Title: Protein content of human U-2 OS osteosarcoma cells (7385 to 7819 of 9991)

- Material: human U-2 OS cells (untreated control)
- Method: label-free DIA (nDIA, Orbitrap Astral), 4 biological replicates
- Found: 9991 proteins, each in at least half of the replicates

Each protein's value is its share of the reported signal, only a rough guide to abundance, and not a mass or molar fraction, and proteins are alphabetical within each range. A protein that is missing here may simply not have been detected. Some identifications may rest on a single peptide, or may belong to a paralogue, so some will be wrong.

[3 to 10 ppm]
gene_name,protein
ABCC3,ATP-binding cassette sub-family C member 3
ABHD4,(Lyso)-N-acylphosphatidylethanolamine lipase
ABLIM3,Actin-binding LIM protein 3
ACAP1,"Arf-GAP with coiled-coil, ANK repeat and PH domain-containing protein 1"
ACVR1,Activin receptor type-1
ADAM12,Disintegrin and metalloproteinase domain-containing protein 12
ADAM19,Disintegrin and metalloproteinase domain-containing protein 19
ADAMTS12,A disintegrin and metalloproteinase with thrombospondin motifs 12
ADPRM,Manganese-dependent ADP-ribose/CDP-alcohol diphosphatase
AEBP1,Adipocyte enhancer-binding protein 1
AGAP3,"Arf-GAP with GTPase, ANK repeat and PH domain-containing protein 3"
AGPAT4,1-acyl-sn-glycerol-3-phosphate acyltransferase delta
AKIP1,A-kinase-interacting protein 1
ALG13,UDP-N-acetylglucosamine transferase subunit ALG13
ALKBH7,"Alpha-ketoglutarate-dependent dioxygenase alkB homolog 7, mitochondrial"
ALKBH8,tRNA (carboxymethyluridine(34)-5-O)-methyltransferase ALKBH8
AMOTL2,Angiomotin-like protein 2
ANGEL2,Protein angel homolog 2
ANKRD40,Ankyrin repeat domain-containing protein 40
ANKRD54,Ankyrin repeat domain-containing protein 54
ANTKMT,Adenine nucleotide translocase lysine N-methyltransferase
ANTXR2,Anthrax toxin receptor 2
AP5B1,AP-5 complex subunit beta-1
AP5M1,AP-5 complex subunit mu-1
APBB1IP,Amyloid beta A4 precursor protein-binding family B member 1-interacting protein
ARHGAP11A,Rho GTPase-activating protein 11A
ARHGAP23,Rho GTPase-activating protein 23
ARHGAP32,Rho GTPase-activating protein 32
ARID3A,AT-rich interactive domain-containing protein 3A
ARL10,ADP-ribosylation factor-like protein 10
ARLN,Sarcoplasmic/endoplasmic reticulum calcium ATPase regulator ARLN
ARMC5,Armadillo repeat-containing protein 5
ARMCX5,Armadillo repeat-containing X-linked protein 5
ARRDC1,Arrestin domain-containing protein 1
ASAP3,"Arf-GAP with SH3 domain, ANK repeat and PH domain-containing protein 3"
ASTE1,Single-strand DNA endonuclease ASTE1
ATAT1,Alpha-tubulin N-acetyltransferase 1
ATF6,Cyclic AMP-dependent transcription factor ATF-6 alpha
ATP5MC2,"ATP synthase F(0) complex subunit C2, mitochondrial"
ATP9B,Probable phospholipid-transporting ATPase IIB
ATRIP,ATR-interacting protein
B4GAT1,"Beta-1,4-glucuronyltransferase 1"
BANP,Protein BANP
BBS5,BBSome complex member BBS5
BCOR,BCL-6 corepressor
BCORL1,BCL-6 corepressor-like protein 1
BLOC1S6,Biogenesis of lysosome-related organelles complex 1 subunit 6
BMPR1A,Bone morphogenetic protein receptor type-1A
BMPR1B,Bone morphogenetic protein receptor type-1B
BRMS1,Breast cancer metastasis-suppressor 1
BTBD1,BTB/POZ domain-containing protein 1
BTG3,Protein BTG3
BTN3A3,Butyrophilin subfamily 3 member A3
C1QTNF6,Complement C1q tumor necrosis factor-related protein 6
C4orf33,UPF0462 protein C4orf33
CA8,Carbonic anhydrase-related protein
CACNA2D2,Voltage-dependent calcium channel subunit alpha-2/delta-2
CAMLG,Guided entry of tail-anchored proteins factor CAMLG
CAPN6,Calpain-6
CASP9,Caspase-9
CCDC120,Coiled-coil domain-containing protein 120
CCDC167,Coiled-coil domain-containing protein 167
CCL24,C-C motif chemokine 24
CCP110,Centriolar coiled-coil protein of 110 kDa
CD40,Tumor necrosis factor receptor superfamily member 5
CD55,Complement decay-accelerating factor
CDC37L1,Hsp90 co-chaperone Cdc37-like 1
CDK19,Cyclin-dependent kinase 19
CDYL2,Chromodomain Y-like protein 2
CELF2,CUGBP Elav-like family member 2
CENPO,Centromere protein O
CENPT,Centromere protein T
CEP152,Centrosomal protein of 152 kDa
CERS4,Ceramide synthase 4
CETN3,Centrin-3
CFAP410,Cilia- and flagella-associated protein 410
CLCN5,H(+)/Cl(-) exchange transporter 5
CLDN1,Claudin-1
CLN3,Battenin
CLOCK,Circadian locomoter output cycles protein kaput
CNOT6L,CCR4-NOT transcription complex subunit 6-like
CNTLN,Centlein
CNTRL,Centriolin
COL11A1,Collagen alpha-1(XI) chain
COQ4,"Ubiquinone biosynthesis protein COQ4 homolog, mitochondrial"
CPE,Carboxypeptidase E
CPQ,Carboxypeptidase Q
CSDC2,Cold shock domain-containing protein C2
CSGALNACT2,Chondroitin sulfate N-acetylgalactosaminyltransferase 2
CTSV,Cathepsin L2
CUL9,Cullin-9
CYB561,Transmembrane ascorbate-dependent reductase CYB561
CYP4F11,Cytochrome P450 4F11
CYP7B1,Cytochrome P450 7B1
D2HGDH,"D-2-hydroxyglutarate dehydrogenase, mitochondrial"
DCAF10,DDB1- and CUL4-associated factor 10
DCAF4,DDB1- and CUL4-associated factor 4
DDX12P,Putative ATP-dependent DNA helicase DDX12
DEAF1,Deformed epidermal autoregulatory factor 1 homolog
DENND11,DENN domain-containing protein 11
DIPK1A,Divergent protein kinase domain 1A
DKK3,Dickkopf-related protein 3
DMGDH,"Dimethylglycine dehydrogenase, mitochondrial"
DMTN,Dematin
DNAJA4,DnaJ homolog subfamily A member 4
DNAL1,Dynein axonemal light chain 1
DNLZ,DNL-type zinc finger protein
DOP1B,Protein DOP1B
DSE,Dermatan-sulfate epimerase
DTD2,D-aminoacyl-tRNA deacylase 2
DUSP22,Dual specificity protein phosphatase 22
DYRK1A,Dual specificity tyrosine-phosphorylation-regulated kinase 1A
DZIP3,E3 ubiquitin-protein ligase DZIP3
EBF3,Transcription factor COE3
ECHDC3,"Enoyl-CoA hydratase domain-containing protein 3, mitochondrial"
EFCAB7,EF-hand calcium-binding domain-containing protein 7
EFNB3,Ephrin-B3
EIF2AK3,Eukaryotic translation initiation factor 2-alpha kinase 3
EIF4EBP2,Eukaryotic translation initiation factor 4E-binding protein 2
ELK1,ETS domain-containing protein Elk-1
ELL2,RNA polymerase II elongation factor ELL2
ELMO1,Engulfment and cell motility protein 1
EPHA3,Ephrin type-A receptor 3
ESCO2,N-acetyltransferase ESCO2
EURL,Protein EURL homolog
EXOC3L2,Exocyst complex component 3-like protein 2
EXT1,Exostosin-1
EXTL2,Exostosin-like 2
FAAP100,Fanconi anemia core complex-associated protein 100
FAM117B,Protein FAM117B
FAM171A2,Protein FAM171A2
FAM193A,Protein FAM193A
FAM222B,Protein FAM222B
FANCE,Fanconi anemia group E protein
FANCL,E3 ubiquitin-protein ligase FANCL
FBRS,Probable fibrosin-1
FBXL17,F-box/LRR-repeat protein 17
FEM1C,Protein fem-1 homolog C
FERMT3,Fermitin family homolog 3
FERRY3,Ferry endosomal RAB5 effector complex subunit 3
FOXS1,Forkhead box protein S1
FRMD4A,FERM domain-containing protein 4A
FYN,Tyrosine-protein kinase Fyn
GAGE1,G antigen 1
GASK1B,Golgi-associated kinase 1B
GATAD1,GATA zinc finger domain-containing protein 1
GBA2,Non-lysosomal glucosylceramidase
GBP1,Guanylate-binding protein 1
GCNT1,"Beta-1,3-galactosyl-O-glycosyl-glycoprotein beta-1,6-N-acetylglucosaminyltransferase"
GDPGP1,GDP-D-glucose phosphorylase 1
GEMIN8,Gem-associated protein 8
GLT8D2,Glycosyltransferase 8 domain-containing protein 2
GPBP1,Vasculin
GPBP1L1,Vasculin-like protein 1
GPR180,Integral membrane protein GPR180
GPRASP2,G-protein coupled receptor-associated sorting protein 2
GPRC5C,G-protein coupled receptor family C group 5 member C
GRB14,Growth factor receptor-bound protein 14
GREB1,Protein GREB1
GSTM4,Glutathione S-transferase Mu 4
HASPIN,Serine/threonine-protein kinase haspin
HIVEP2,Transcription factor HIVEP2
HMBOX1,Homeobox-containing protein 1
HMGXB4,HMG domain-containing protein 4
HOMER2,Homer protein homolog 2
HOOK2,Protein Hook homolog 2
HOXB9,Homeobox protein Hox-B9
HOXC11,Homeobox protein Hox-C11
HPS3,BLOC-2 complex member HPS3
HROB,Homologous recombination OB-fold protein
ICE2,Little elongation complex subunit 2
ICOSLG,ICOS ligand
IFT20,Intraflagellar transport protein 20 homolog
IL6ST,Interleukin-6 receptor subunit beta
INPP5B,"Type II inositol 1,4,5-trisphosphate 5-phosphatase"
IRF2,Interferon regulatory factor 2
ITPRIPL2,"Inositol 1,4,5-trisphosphate receptor-interacting protein-like 2"
JMY,Junction-mediating and -regulatory protein
JPH1,Junctophilin-1
KANK1,KN motif and ankyrin repeat domain-containing protein 1
KANSL3,KAT8 regulatory NSL complex subunit 3
KAT14,Cysteine-rich protein 2-binding protein
KBTBD11,Kelch repeat and BTB domain-containing protein 11
KCTD18,BTB/POZ domain-containing protein KCTD18
KCTD20,BTB/POZ domain-containing protein KCTD20
KCTD5,BTB/POZ domain-containing protein KCTD5
KDELR3,ER lumen protein-retaining receptor 3
KDM6A,Lysine-specific demethylase 6A
KIF18A,Kinesin-like protein KIF18A
KIF3C,Kinesin-like protein KIF3C
KIFC3,Kinesin-like protein KIFC3
KLF16,Krueppel-like factor 16
KLF5,Krueppel-like factor 5
KLHDC3,Kelch domain-containing protein 3
KLHL5,Kelch-like protein 5
KRT13,"Keratin, type I cytoskeletal 13"
LAMA1,Laminin subunit alpha-1
LAMA3,Laminin subunit alpha-3
LARGE2,Xylosyl- and glucuronyltransferase LARGE2
LAYN,Layilin
LCA5,Lebercilin
LCK,Tyrosine-protein kinase Lck
LFNG,"Beta-1,3-N-acetylglucosaminyltransferase lunatic fringe"
LMTK2,Serine/threonine-protein kinase LMTK2
LNX2,Ligand of Numb protein X 2
LRP8,Low-density lipoprotein receptor-related protein 8
LRR1,Leucine-rich repeat protein 1
LRRC28,Leucine-rich repeat-containing protein 28
LRRC8D,Volume-regulated anion channel subunit LRRC8D
MANEA,"Glycoprotein endo-alpha-1,2-mannosidase"
MAP3K3,Mitogen-activated protein kinase kinase kinase 3
MAP3K6,Mitogen-activated protein kinase kinase kinase 6
MAPKBP1,Mitogen-activated protein kinase-binding protein 1
MATN2,Matrilin-2
MATN3,Matrilin-3
MBLAC1,Metallo-beta-lactamase domain-containing protein 1
MCUB,"Calcium uniporter regulatory subunit MCUb, mitochondrial"
MEX3B,RNA-binding protein MEX3B
MFHAS1,Malignant fibrous histiocytoma-amplified sequence 1
MGLL,Monoglyceride lipase
MICB,MHC class I polypeptide-related sequence B
MICOS10,MICOS complex subunit MIC10
MIDN,Midnolin
MIER3,Mesoderm induction early response protein 3
MLXIP,MLX-interacting protein
MMACHC,Cyanocobalamin reductase / alkylcobalamin dealkylase
MPLKIP,M-phase-specific PLK1-interacting protein
MSL2,E3 ubiquitin-protein ligase MSL2
MSL3,MSL complex subunit 3
MTIF3,"Translation initiation factor IF-3, mitochondrial"
MUC15,Mucin-15
MUS81,Structure-specific endonuclease subunit MUS81
MYL5,Myosin light chain 5
MYSM1,Deubiquitinase MYSM1
N4BP2,NEDD4-binding protein 2
NAALADL1,Aminopeptidase NAALADL1
NACC2,Nucleus accumbens-associated protein 2
NAP1L5,Nucleosome assembly protein 1-like 5
NATD1,Protein NATD1
NCOA4,Nuclear receptor coactivator 4
NEK1,Serine/threonine-protein kinase Nek1
NEURL4,Neuralized-like protein 4
NFATC1,"Nuclear factor of activated T-cells, cytoplasmic 1"
NFATC3,"Nuclear factor of activated T-cells, cytoplasmic 3"
NIN,Ninein
NKAPD1,Uncharacterized protein NKAPD1
NKIRAS1,NF-kappa-B inhibitor-interacting Ras-like protein 1
NPEPL1,Probable aminopeptidase NPEPL1
NPHP3,Nephrocystin-3
NSD1,"Histone-lysine N-methyltransferase, H3 lysine-36 specific"
NUDT22,Uridine diphosphate glucose pyrophosphatase NUDT22
NYNRIN,Protein NYNRIN
ODAPH,Odontogenesis associated phosphoprotein
OLFML3,Olfactomedin-like protein 3
OSMR,Oncostatin-M-specific receptor subunit beta
OTUB2,Ubiquitin thioesterase OTUB2
P2RX4,P2X purinoceptor 4
PAAT,ATPase PAAT
PAGE1,P antigen family member 1
PAGE5,P antigen family member 5
PAIP2,Polyadenylate-binding protein-interacting protein 2
PAN3,PAN2-PAN3 deadenylation complex subunit PAN3
PBX1,Pre-B-cell leukemia transcription factor 1
PCBD2,Pterin-4-alpha-carbinolamine dehydratase 2
PCDHB14,Protocadherin beta-14
PCDHB2,Protocadherin beta-2
PCDHGC3,Protocadherin gamma-C3
PCGF3,Polycomb group RING finger protein 3
PCLO,Protein piccolo
PCMTD1,Protein-L-isoaspartate O-methyltransferase domain-containing protein 1
PCNX4,Pecanex-like protein 4
PDCD7,Programmed cell death protein 7
PDE2A,"cGMP-dependent 3',5'-cyclic phosphodiesterase"
PDSS1,All trans-polyprenyl-diphosphate synthase PDSS1
PDSS2,All trans-polyprenyl-diphosphate synthase PDSS2
PHF1,PHD finger protein 1
PHYH,"Phytanoyl-CoA dioxygenase, peroxisomal"
PIGA,Phosphatidylinositol N-acetylglucosaminyltransferase subunit A
PIK3C2B,Phosphatidylinositol 4-phosphate 3-kinase C2 domain-containing subunit beta
PIK3CB,"Phosphatidylinositol 4,5-bisphosphate 3-kinase catalytic subunit beta isoform"
PIMREG,Protein PIMREG
PITPNM2,Membrane-associated phosphatidylinositol transfer protein 2
PKN3,Serine/threonine-protein kinase N3
PLAT,Tissue-type plasminogen activator
PLCB4,"1-phosphatidylinositol 4,5-bisphosphate phosphodiesterase beta-4"
PLEKHG2,Pleckstrin homology domain-containing family G member 2
POC1A,POC1 centriolar protein homolog A
POC5,Centrosomal protein POC5
POLD4,DNA polymerase delta subunit 4
POLK,DNA polymerase kappa
POM121,Nuclear envelope pore membrane protein POM 121
PORCN,Protein-serine O-palmitoleoyltransferase porcupine
PPFIA4,Liprin-alpha-4
PPM1H,Protein phosphatase 1H
PPP1R37,Protein phosphatase 1 regulatory subunit 37
PPP3CC,Serine/threonine-protein phosphatase 2B catalytic subunit gamma isoform
PREX1,"Phosphatidylinositol 3,4,5-trisphosphate-dependent Rac exchanger 1 protein"
PRKCQ,Protein kinase C theta type
PRKG1,cGMP-dependent protein kinase 1
PROSER1,Proline and serine-rich protein 1
PRXL2C,Peroxiredoxin-like 2C
PSENEN,Gamma-secretase subunit PEN-2
PTP4A1,Protein tyrosine phosphatase type IVA 1
PTPN13,Tyrosine-protein phosphatase non-receptor type 13
PTTG1,Securin
R3HDM4,R3H domain-containing protein 4
RAB2B,Ras-related protein Rab-2B
RAD54B,DNA repair and recombination protein RAD54B
RASSF7,Ras association domain-containing protein 7
RBL1,Retinoblastoma-like protein 1
RDH12,Retinol dehydrogenase 12
REEP2,Receptor expression-enhancing protein 2
REX1BD,Required for excision 1-B domain-containing protein
RFXAP,Regulatory factor X-associated protein
RHOBTB3,Rho-related BTB domain-containing protein 3
RIN2,Ras and Rab interactor 2
RIN3,Ras and Rab interactor 3
RNF149,E3 ubiquitin-protein ligase RNF149
RNF170,E3 ubiquitin-protein ligase RNF170
ROGDI,Protein rogdi homolog
ROMO1,Reactive oxygen species modulator 1
RPAIN,RPA-interacting protein
RPGRIP1L,Protein fantom
RPS26P11,Putative ribosomal protein eS26-like
RUSC1,AP-4 complex accessory subunit RUSC1
SARG,Specifically androgen-regulated gene protein
SATB2,DNA-binding protein SATB2
SDC3,Syndecan-3
SDR39U1,Epimerase family protein SDR39U1
SEMA4B,Semaphorin-4B
SESN1,Sestrin-1
SETD1B,Histone-lysine N-methyltransferase SETD1B
SGO2,Shugoshin 2
SHB,SH2 domain-containing adapter protein B
SIAE,Sialate O-acetylesterase
SLC17A5,Sialin
SLC25A21,Mitochondrial 2-oxodicarboxylate carrier
SLC26A6,Solute carrier family 26 member 6
SLC29A4,Equilibrative nucleoside transporter 4
SLC35B1,Solute carrier family 35 member B1
SLC35F5,Solute carrier family 35 member F5
SLC39A1,Zinc transporter ZIP1
SLC7A11,Cystine/glutamate transporter
SLC9A1,Sodium/hydrogen exchanger 1
SLC9A8,Sodium/hydrogen exchanger 8
SLX4,Structure-specific endonuclease subunit SLX4
SMDT1,"Essential MCU regulator, mitochondrial"
SMIM11,Small integral membrane protein 11
SMIM8,Small integral membrane protein 8
SMYD4,Protein-lysine N-methyltransferase SMYD4
SNRNP35,U11/U12 small nuclear ribonucleoprotein 35 kDa protein
SNX16,Sorting nexin-16
SNX19,Sorting nexin-19
SOS2,Son of sevenless homolog 2
SOX4,Transcription factor SOX-4
SP2,Transcription factor Sp2
SREK1IP1,Protein SREK1IP1
SSBP4,Single-stranded DNA-binding protein 4
SSH1,Protein phosphatase Slingshot homolog 1
ST7,Suppressor of tumorigenicity 7 protein
STAG3,Cohesin subunit SA-3
STARD3,StAR-related lipid transfer protein 3
STARD4,StAR-related lipid transfer protein 4
STARD5,StAR-related lipid transfer protein 5
STIM2,Stromal interaction molecule 2
STK11,Serine/threonine-protein kinase STK11
STYX,Serine/threonine/tyrosine-interacting protein
SUPT20H,Transcription factor SPT20 homolog
SYT2,Synaptotagmin-2
TAF1,Transcription initiation factor TFIID subunit 1
TBC1D25,TBC1 domain family member 25
TBC1D7,TBC1 domain family member 7
TEAD4,Transcriptional enhancer factor TEF-3
TENT4A,Terminal nucleotidyltransferase 4A
TGFBR1,TGF-beta receptor type-1
TGIF1,Homeobox protein TGIF1
THEM4,Acyl-coenzyme A thioesterase THEM4
TIGD2,Tigger transposable element-derived protein 2
TINF2,TERF1-interacting nuclear factor 2
TLR3,Toll-like receptor 3
TMCO4,Transmembrane and coiled-coil domain-containing protein 4
TMEM181,Transmembrane protein 181
TMEM222,Transmembrane protein 222
TMEM254,Transmembrane protein 254
TMT1A,Thiol S-methyltransferase TMT1A
TNFAIP8L1,Tumor necrosis factor alpha-induced protein 8-like protein 1
TNNT1,"Troponin T, slow skeletal muscle"
TPPP,Tubulin polymerization-promoting protein
TRAF3IP1,TRAF3-interacting protein 1
TRAF7,E3 ubiquitin-protein ligase TRAF7
TRAM2,Translocating chain-associated membrane protein 2
TREX1,Three-prime repair exonuclease 1
TRIM13,E3 ubiquitin-protein ligase TRIM13
TRIM44,Tripartite motif-containing protein 44
TRIM58,E3 ubiquitin-protein ligase TRIM58
TRIM62,E3 ubiquitin-protein ligase TRIM62
TTC12,Tetratricopeptide repeat protein 12
TTC14,Tetratricopeptide repeat protein 14
TTC28,Tetratricopeptide repeat protein 28
TUBD1,Tubulin delta chain
TUBE1,Tubulin epsilon chain
TVP23B,Golgi apparatus membrane protein TVP23 homolog B
TXNL4B,Thioredoxin-like protein 4B
UBE2F,NEDD8-conjugating enzyme UBE2F
UGCG,Ceramide glucosyltransferase
ULBP3,UL16-binding protein 3
ULK1,Serine/threonine-protein kinase ULK1
USP20,Ubiquitin carboxyl-terminal hydrolase 20
VDR,Vitamin D3 receptor
VGF,Neurosecretory protein VGF
VWA5B2,von Willebrand factor A domain-containing protein 5B2
WASHC2C,WASH complex subunit 2C
WDR20,WD repeat-containing protein 20
WHR1,Winged helix repair factor 1
XPR1,Solute carrier family 53 member 1
XYLT2,Xylosyltransferase 2
YBX2,Y-box-binding protein 2
ZBTB1,Zinc finger and BTB domain-containing protein 1
ZBTB2,Zinc finger and BTB domain-containing protein 2
ZBTB20,Zinc finger and BTB domain-containing protein 20
ZBTB33,Transcriptional regulator Kaiso
ZBTB38,Zinc finger and BTB domain-containing protein 38
ZBTB9,Zinc finger and BTB domain-containing protein 9
ZC3H3,Zinc finger CCCH domain-containing protein 3
ZFYVE21,Zinc finger FYVE domain-containing protein 21
ZNF131,Zinc finger protein 131
ZNF24,Zinc finger protein 24
ZNF277,Zinc finger protein 277
ZNF32,Zinc finger protein 32
ZNF362,Zinc finger protein 362
ZNF595,Zinc finger protein 595
ZNF629,Zinc finger protein 629
ZNF691,Zinc finger protein 691
ZNF703,Zinc finger protein 703
ZNF740,Zinc finger protein 740